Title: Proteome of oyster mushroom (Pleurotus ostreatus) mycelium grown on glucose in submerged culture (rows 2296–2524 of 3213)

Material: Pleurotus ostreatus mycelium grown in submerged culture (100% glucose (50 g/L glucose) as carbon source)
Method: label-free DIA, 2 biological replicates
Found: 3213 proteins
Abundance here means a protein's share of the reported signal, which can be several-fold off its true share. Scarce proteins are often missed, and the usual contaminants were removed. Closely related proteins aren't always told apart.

gene name	accession	protein name	abundance (ppm)
PLEOSDRAFT_163289	A0A067NE71	Alcohol dehydrogenase	29
PLEOSDRAFT_1101903	A0A067P3E3	60S ribosome subunit biogenesis protein NIP7	29
PLEOSDRAFT_1103290	A0A067P071	Adenine phosphoribosyltransferase	29
PLEOSDRAFT_1096427	A0A067NZ69	NAD(P)-bd_dom domain-containing protein	29
PLEOSDRAFT_36687	A0A067NF62	Saccharopine dehydrogenase	29
PLEOSDRAFT_1058771	A0A067NAK8	Exportin-T	29
PLEOSDRAFT_1034159	A0A067P6Q1	Protein-tyrosine-phosphatase	29
PLEOSDRAFT_1051135	A0A067NF88	CBFD_NFYB_HMF domain-containing protein	29
PLEOSDRAFT_1077609	A0A067NRR2	Symplekin tight junction protein C terminal-domain-containing protein	29
PLEOSDRAFT_1042641	A0A067NXV2	NAD-P-binding protein	29
PLEOSDRAFT_1033008	A0A067P7W2	DNA damage-binding protein 1	29
PLEOSDRAFT_1112109	A0A067NZR8	PfkB domain-containing protein	29
PLEOSDRAFT_1060802	A0A067P9M9	PSP domain-containing protein	29
PLEOSDRAFT_49482	A0A067NRZ3	Mitochondrial pyruvate carrier	29
PLEOSDRAFT_23367	A0A067NQC8	Glycerol-3-phosphate dehydrogenase	29
PLEOSDRAFT_1073908	A0A067P396	Peptidase_S9 domain-containing protein	29
PLEOSDRAFT_1076748	A0A067NU64	SNF2 family DNA-dependent ATPase	29
PLEOSDRAFT_1041729	A0A067NJ77	RMT2 domain-containing protein	29
PLEOSDRAFT_1050526	A0A067N3S7	DUF1708 domain-containing protein	29
PLEOSDRAFT_1073778	A0A067P075	NADPH:adrenodoxin oxidoreductase, mitochondrial	29
PLEOSDRAFT_1114413	A0A067N5U7	Carboxylic ester hydrolase	29
PLEOSDRAFT_1104522	A0A067NIL9	CAP-Gly domain-containing protein	29
Pho88-1	A0A067NB36	Pho88 superfamily	29
PLEOSDRAFT_60667	A0A067PDE5	Glycoside hydrolase family 5 protein	29
PLEOSDRAFT_1048676	A0A067NI14	Pyr_redox_2 domain-containing protein	29
PLEOSDRAFT_1057795	A0A067NCD8	RNA-binding protein VTS1	29
PLEOSDRAFT_1029939	A0A067NIE8	Very-long-chain (3R)-3-hydroxyacyl-CoA dehydratase	29
PLEOSDRAFT_1059697	A0A067NHB7	Related to DNA damage-responsive protein 48	29
PLEOSDRAFT_61673	A0A067NUY9	Protein kinase domain-containing protein	29
PLEOSDRAFT_155405	A0A067P4E1	Phosphoglycerate mutase-like protein	29
PLEOSDRAFT_1111174	A0A067P0Z4	Protein BCP1	29
PLEOSDRAFT_1049840	A0A067N4Y4	Protein kinase domain-containing protein	29
PLEOSDRAFT_153159	A0A067NZ23	RRM domain-containing protein	29
PLEOSDRAFT_1077250	A0A067NW88	TLDc domain-containing protein	29
PLEOSDRAFT_1088122	A0A067NVE7	Methionine adenosyltransferase 2 subunit beta	29
PLEOSDRAFT_1031764	A0A067P222	Beta-glucosidase	29
PLEOSDRAFT_1093936	A0A067NMF5	NAD-binding protein	29
PLEOSDRAFT_1114276	A0A067N7X7	FAD/NAD(P)-binding domain-containing protein	28
PLEOSDRAFT_1044764	A0A067NCK4	Phosphatidate cytidylyltransferase, mitochondrial	28
PLEOSDRAFT_1065076	A0A067NI80	Protein kinase domain-containing protein	28
PLEOSDRAFT_1077686	A0A067NGD1	HECT-type E3 ubiquitin transferase	28
PSD1	A0A067P1J4	Phosphatidylserine decarboxylase proenzyme 1, mitochondrial	28
PLEOSDRAFT_1042539	A0A067NK10	Pkinase-domain-containing protein	28
PLEOSDRAFT_1112386	A0A067NZS9	PHD-type domain-containing protein	28
PLEOSDRAFT_1062457	A0A067NR98	Fe2OG dioxygenase domain-containing protein	28
PLEOSDRAFT_1050150	A0A067NEC9	PLAC8-domain-containing protein	28
PLEOSDRAFT_1114185	A0A067NIP6	Palmitoyltransferase	28
PLEOSDRAFT_1076296	A0A067NRE5	PCI domain-containing protein	28
PLEOSDRAFT_1092835	A0A067NM41	Nucleoporin nup82	28
PLEOSDRAFT_1057631	A0A067NBE6	cobW domain-containing protein	28
PLEOSDRAFT_1039444	A0A067NNN3	Phosphoribosylaminoimidazole-succinocarboxamide synthase	28
PLEOSDRAFT_1093444	A0A067NJF9	GIT domain-containing protein	28
PLEOSDRAFT_1107886	A0A067NMW9	MINDY_DUB domain-containing protein	28
PLEOSDRAFT_1065963	A0A067NF22	ELMO domain-containing protein	28
PLEOSDRAFT_1093157	A0A067NP97	Serine/threonine-protein phosphatase	28
PLEOSDRAFT_1053141	A0A067NUZ8	Glycosyl transferase	28
PLEOSDRAFT_1065218	A0A067NLM0	Queuosine salvage protein	28
NAT10	A0A067NTD1	RNA cytidine acetyltransferase	28
PLEOSDRAFT_1105907	A0A067NGM9	RanBP2-type domain-containing protein	28
PLEOSDRAFT_1067243	A0A067NBU8	Alcohol oxidase	28
PLEOSDRAFT_1113800	A0A067N9F1	Putative gamma-glutamylcyclotransferase	28
PLEOSDRAFT_1056572	A0A067NV96	Ribosomal protein S6	28
PLEOSDRAFT_1078151	A0A067NFE1	PKS_ER domain-containing protein	28
PLEOSDRAFT_1091624	A0A067PCZ2	MFS general substrate transporter	28
PLEOSDRAFT_1064458	A0A067NNK1	Cleft lip and palate associated transmembrane protein	28
PLEOSDRAFT_1112337	A0A067NNQ6	Ras-GAP domain-containing protein	28
PLEOSDRAFT_1094912	A0A067NEH4	NAD-P-binding protein	28
PLEOSDRAFT_1092799	A0A067NY33	Cactin	28
PLEOSDRAFT_1102785	A0A067NP09	SH3 domain-containing protein	28
AIM41	A0A067NJ99	Altered inheritance of mitochondria protein 41	28
PLEOSDRAFT_42627	A0A067NZ97	Replication protein A subunit	28
PLEOSDRAFT_42702	A0A067P1Z4	PlsC domain-containing protein	27
PLEOSDRAFT_1075166	A0A067NVB4	Nucleic acid-binding protein	27
PLEOSDRAFT_1093046	A0A067NNB7	ThrRS/AlaRS common domain-containing protein	27
PLEOSDRAFT_1102666	A0A067NYC6	Peptidase_S9 domain-containing protein	27
PLEOSDRAFT_155757	A0A067P5B8	Pyr_redox_2 domain-containing protein	27
PLEOSDRAFT_1102534	A0A067P6N8	NGG1p interacting factor 3	27
PLEOSDRAFT_1045135	A0A067NCL6	AAA_23 domain-containing protein	27
PLEOSDRAFT_1060852	A0A067PBC9	Tuberous sclerosis 1 protein	27
PLEOSDRAFT_1036765	A0A067P202	Lactamase_B domain-containing protein	27
PLEOSDRAFT_1033272	A0A067P3T9	ADF-H domain-containing protein	27
PLEOSDRAFT_169204	A0A067NHB9	DAO domain-containing protein	27
PLEOSDRAFT_1036262	A0A067NR27	Acyl-CoA thioesterase 8	27
PLEOSDRAFT_50689	A0A067NXV5	Mitochondrial import inner membrane translocase subunit TIM50	27
PLEOSDRAFT_1033350	A0A067PCA8	S-adenosyl-L-methionine-dependent methyltransferase	27
PLEOSDRAFT_1047166	A0A067NBD9	Zn(2)-C6 fungal-type domain-containing protein	27
PLEOSDRAFT_160404	A0A067ND74	V-type proton ATPase proteolipid subunit	27
PLEOSDRAFT_1112802	A0A067NWI1	Peroxin-1	27
PLEOSDRAFT_61647	A0A067NV94	Regulator of nonsense transcripts 2	27
PLEOSDRAFT_1046367	A0A067NL76	AAA domain-containing protein	27
PLEOSDRAFT_1060188	A0A067N462	Oxidoreductase AflY	27
PLEOSDRAFT_1090246	A0A067NGX8	Nudix hydrolase domain-containing protein	27
PLEOSDRAFT_158119	A0A067NWK8	Nicotinamide riboside kinase	27
PLEOSDRAFT_1036512	A0A067P542	Glycerol-3-phosphate dehydrogenase	27
PLEOSDRAFT_1063645	A0A067NLX9	RNA-binding domain-containing protein	27
PLEOSDRAFT_35638	A0A067NI46	NAD(P)-binding protein	27
PLEOSDRAFT_1068886	A0A067NFT3	Ubiquitin-activating enzyme E1-like	26
PLEOSDRAFT_1096123	A0A067NVB0	AB hydrolase-1 domain-containing protein	26
PLEOSDRAFT_1105639	A0A067NRL9	WD_REPEATS_REGION domain-containing protein	26
PLEOSDRAFT_1111661	A0A067P5B0	Alcohol acetyltransferase	26
PLEOSDRAFT_1062732	A0A067P4F7	Phox-like protein	26
PLEOSDRAFT_24735	A0A067P576	SURF1-like protein	26
PLEOSDRAFT_1078179	A0A067NCJ7	4HBT domain-containing protein	26
PLEOSDRAFT_38388	A0A067NRK0	RNA helicase	26
PLEOSDRAFT_1016901	A0A067N8A7	XRN1_D1 domain-containing protein	26
PLEOSDRAFT_1058849	A0A067NAX0	Urease	26
PLEOSDRAFT_1074803	A0A067NRA9	RAD50-interacting protein 1	26
PLEOSDRAFT_1062557	A0A067NU60	CBS-domain-containing protein	26
PLEOSDRAFT_1096286	A0A067NU88	Pyridox_oxase_2 domain-containing protein	26
PLEOSDRAFT_32419	A0A067NPF6	Zn(2)-C6 fungal-type domain-containing protein	26
PLEOSDRAFT_1102664	A0A067NKL5	Replication factor C subunit 1	26
PLEOSDRAFT_1061348	A0A067PBA2	ADH_N domain-containing protein	26
PLEOSDRAFT_1093504	A0A067NWW8	Vps8 domain-containing protein	26
PLEOSDRAFT_1098831	A0A067P0X0	Aryl-alcohol oxidase	26
PLEOSDRAFT_164646	A0A067NYU8	Ubiquitin carboxyl-terminal hydrolase	26
PLEOSDRAFT_1049677	A0A067NHE6	Cytochrome P450	26
PLEOSDRAFT_1112748	A0A067NW89	DUF3971 domain-containing protein	26
PLEOSDRAFT_1063680	A0A067NZA2	AMP-binding domain-containing protein	26
PLEOSDRAFT_27956	A0A067NHE2	Cytochrome b5 heme-binding domain-containing protein	26
PLEOSDRAFT_1097739	A0A067NC10	Protein kinase domain-containing protein	26
PLEOSDRAFT_1111004	A0A067P681	Cytochrome P450	26
PLEOSDRAFT_1067867	A0A067N7I9	rRNA adenine N(6)-methyltransferase	26
PLEOSDRAFT_61429	A0A067NQ72	Protein kinase domain-containing protein	26
PLEOSDRAFT_1111259	A0A067NR18	PUM-HD domain-containing protein	26
PLEOSDRAFT_25227	A0A067NU66	Aminoacyl-tRNA hydrolase	26
PLEOSDRAFT_1069900	A0A067NVT9	RRM domain-containing protein	26
PLEOSDRAFT_1058415	A0A067N8Q7	Metallophos domain-containing protein	26
PLEOSDRAFT_1094449	A0A067N9Z4	CNH domain-containing protein	26
PLEOSDRAFT_1110359	A0A067NY59	GTP-binding protein	26
PLEOSDRAFT_1100357	A0A067NY04	Tim44 domain-containing protein	26
PLEOSDRAFT_1079204	A0A067NIR2	DNA-directed RNA polymerase I subunit rpa49	26
PLEOSDRAFT_1094552	A0A067NHR5	AB hydrolase-1 domain-containing protein	25
PLEOSDRAFT_1082356	A0A067P5Q6	Endo/exonuclease/phosphatase domain-containing protein	25
PLEOSDRAFT_1104824	A0A067NMA6	PC4 domain-containing protein	25
PLEOSDRAFT_1078517	A0A067N8P1	SPX domain-containing protein	25
PLEOSDRAFT_152575	A0A067P0C8	SEC7 domain-containing protein	25
PLEOSDRAFT_1068698	A0A067NF12	Amidase	25
PLEOSDRAFT_20477	A0A067P2N5	Translation protein	25
PLEOSDRAFT_1074377	A0A067NVP2	Nup96 domain-containing protein	25
PLEOSDRAFT_1076087	A0A067NYX1	Serine/threonine protein kinase RIM15	25
PLEOSDRAFT_1045903	A0A067NCQ9	Peptidase_S24 domain-containing protein	25
PLEOSDRAFT_30007	A0A067NHZ7	Dsl1_C domain-containing protein	25
PLEOSDRAFT_1040515	A0A067NK70	Conserved oligomeric Golgi complex subunit 3	25
PLEOSDRAFT_1090002	A0A067NMI3	FHA domain-containing protein	25
PLEOSDRAFT_1074047	A0A067P3X5	Programmed cell death protein 5	25
PLEOSDRAFT_1112138	A0A067NM61	BZIP domain-containing protein	25
PLEOSDRAFT_1099244	A0A067PBM5	Ribosomal protein YmL21	25
PLEOSDRAFT_1070386	A0A067NSJ6	Metallo-dependent hydrolase	25
PLEOSDRAFT_30253	A0A067NRP9	Zn(2)-C6 fungal-type domain-containing protein	25
PLEOSDRAFT_1040128	A0A067NP71	Nup188_C domain-containing protein	25
PLEOSDRAFT_1049697	A0A067N8X9	WD_REPEATS_REGION domain-containing protein	25
PLEOSDRAFT_1037288	A0A067NTE4	EF-hand domain-containing protein	25
PLEOSDRAFT_175713	A0A067NS24	NADH dehydrogenase [ubiquinone] 1 alpha subcomplex subunit 11	25
PLEOSDRAFT_1051758	A0A067P8Z7	Glycosyltransferase family 32 protein	25
PLEOSDRAFT_1060673	A0A067PAR9	Aminotran_1_2 domain-containing protein	25
PLEOSDRAFT_62053	A0A067NDT3	Metacaspase-1	25
PLEOSDRAFT_1075057	A0A067P330	Vacuolar protein sorting-associated protein 13	25
PLEOSDRAFT_1037304	A0A067NUW2	Protein kinase domain-containing protein	25
PLEOSDRAFT_1053980	A0A067P371	Serine/threonine-protein phosphatase	25
PLEOSDRAFT_1112555	A0A067NKA1	Prefoldin subunit 4	25
PLEOSDRAFT_1057192	A0A067NFQ4	Non-specific serine/threonine protein kinase	25
PLEOSDRAFT_1097414	A0A067NNQ5	NACHT domain-containing protein	25
PLEOSDRAFT_1073665	A0A067NZC0	Aldo_ket_red domain-containing protein	25
PLEOSDRAFT_7676	A0A067NMD5	RNA polymerase II subunit A C-terminal domain phosphatase SSU72	25
PLEOSDRAFT_1052129	A0A067NYW9	eIF-2B GDP-GTP exchange factor subunit alpha	25
PLEOSDRAFT_1062419	A0A067P1W8	SH3 domain-containing protein	25
PLEOSDRAFT_1048990	A0A067NHA8	FAD-binding PCMH-type domain-containing protein	25
PLEOSDRAFT_1091679	A0A067P0R4	GAE domain-containing protein	25
PLEOSDRAFT_1063993	A0A067NM98	Proteasome inhibitor PI31 subunit	25
PLEOSDRAFT_1103725	A0A067P1H0	DLH domain-containing protein	25
PLEOSDRAFT_1055883	A0A067NTC8	Signal peptidase subunit 3	25
PLEOSDRAFT_1043058	A0A067NG80	SHNi-TPR domain-containing protein	25
PLEOSDRAFT_1075177	A0A067NSS0	Glycoside hydrolase family 16 protein	25
PLEOSDRAFT_1052690	A0A067P189	SMI1_KNR4 domain-containing protein	25
PLEOSDRAFT_1074782	A0A067P3H4	Cytochrome P450	25
PLEOSDRAFT_1078405	A0A067NE93	Carboxypeptidase	24
PLEOSDRAFT_1113988	A0A067ND67	Selenoprotein O	24
PLEOSDRAFT_1060565	A0A067NXU2	Non-specific serine/threonine protein kinase	24
PLEOSDRAFT_1074621	A0A067P180	TRAPP complex subunit trs33	24
PLEOSDRAFT_1061771	A0A067P1M2	PRP1_N domain-containing protein	24
PLEOSDRAFT_1032174	A0A067PD94	EF-hand	24
PLEOSDRAFT_1075225	A0A067NSG7	NAD(P)-binding protein	24
PLEOSDRAFT_1099008	A0A067NYP1	Mitochondrial import inner membrane translocase subunit TIM54	24
PLEOSDRAFT_1077336	A0A067NRV0	RRM Nup35-type domain-containing protein	24
PLEOSDRAFT_1008602	A0A067NTM0	Actin-like protein arp5	24
PLEOSDRAFT_167152	A0A067NZQ7	Uncharacterized protein	24
PLEOSDRAFT_32314	A0A067NQM4	HpcH_HpaI domain-containing protein	24
PLEOSDRAFT_1040689	A0A067NUQ6	Rad21_Rec8_N domain-containing protein	24
PLEOSDRAFT_172414	A0A067NZI0	Protein kinase domain-containing protein	24
PLEOSDRAFT_1081273	A0A067NY30	RRM domain-containing protein	24
PLEOSDRAFT_1092656	A0A067NL69	Mannosyl-glycoprotein endo-beta-N-acetylglucosaminidase	24
PLEOSDRAFT_1067999	A0A067NIR7	Endoplasmic reticulum transmembrane protein	24
PLEOSDRAFT_1038998	A0A067P0I6	TLC domain-containing protein	24
PLEOSDRAFT_1079741	A0A067NF52	Phosphoglycerate mutase-like protein	24
PLEOSDRAFT_1113763	A0A067NBR5	J domain-containing protein	24
PLEOSDRAFT_1079512	A0A067N988	Protein YIF1	24
PLEOSDRAFT_1067671	A0A067NMY7	Aldolase	24
PLEOSDRAFT_52249	A0A067NA34	CULLIN_2 domain-containing protein	24
PLEOSDRAFT_1111355	A0A067P3Q3	ARM repeat-containing protein	24
PLEOSDRAFT_1093825	A0A067NGC2	VPS9 domain-containing protein	24
PLEOSDRAFT_1104137	A0A067NK86	rRNA adenine N(6)-methyltransferase	24
PLEOSDRAFT_1062904	A0A067NSP4	Sec39 domain-containing protein	24
PLEOSDRAFT_1089918	A0A067NIX8	GOLD domain-containing protein	24
PLEOSDRAFT_48412	A0A067PBL2	ESCRT-I component	24
PLEOSDRAFT_1060521	A0A067PAC7	Complex1_LYR_dom domain-containing protein	24
PLEOSDRAFT_161120	A0A067NL85	Uncharacterized protein	24
PLEOSDRAFT_35982	A0A067N2T3	RGS domain-containing protein	24
PLEOSDRAFT_1111975	A0A067NLB5	Signal peptidase complex catalytic subunit SEC11	24
PLEOSDRAFT_1088898	A0A067NL64	Transcription elongation factor SPT4	24
PLEOSDRAFT_1089913	A0A067NTI2	Uncharacterized protein	24
PLEOSDRAFT_1044117	A0A067NIB0	Aspartate kinase	24
PLEOSDRAFT_1067556	A0A067NMF3	tRNA(His) guanylyltransferase	24
PLEOSDRAFT_1048582	A0A067NJ37	DNA polymerase alpha subunit B	24
PLEOSDRAFT_1076434	A0A067NNW9	SH3 domain-containing protein	23
PLEOSDRAFT_1095215	A0A067PA37	Mucoidy inhibitor A	23
PLEOSDRAFT_1113350	A0A067NU45	MFS domain-containing protein	23
PLEOSDRAFT_1061901	A0A067NVC1	PIPK domain-containing protein	23
PLEOSDRAFT_1062427	A0A067P1X9	Rho-GAP domain-containing protein	23
PLEOSDRAFT_1073145	A0A067P9X5	Zn(2)-C6 fungal-type domain-containing protein	23
PLEOSDRAFT_155009	A0A067NQK8	RRM domain-containing protein	23
PLEOSDRAFT_1054066	A0A067P4V1	Beta-trefoil	23
PLEOSDRAFT_1057449	A0A067NS93	Glycoside hydrolase family 16 protein	23
PLEOSDRAFT_1046620	A0A067NJC8	ABC transporter domain-containing protein	23
PLEOSDRAFT_173550	A0A067NRA0	Methylcrotonoyl-CoA carboxylase	23
PLEOSDRAFT_1043056	A0A067NIV4	Translation initiation factor eIF4e	23
PLEOSDRAFT_1050125	A0A067N3E7	Omp85 domain-containing protein	23
PLEOSDRAFT_61752	A0A067NVA0	CCR4-Not complex 3'-5'-exoribonuclease subunit Ccr4	23
SDH4	A0A067NJ38	Succinate dehydrogenase [ubiquinone] cytochrome b small subunit	23
PLEOSDRAFT_52152	A0A067NRB7	E2 ubiquitin-conjugating enzyme	23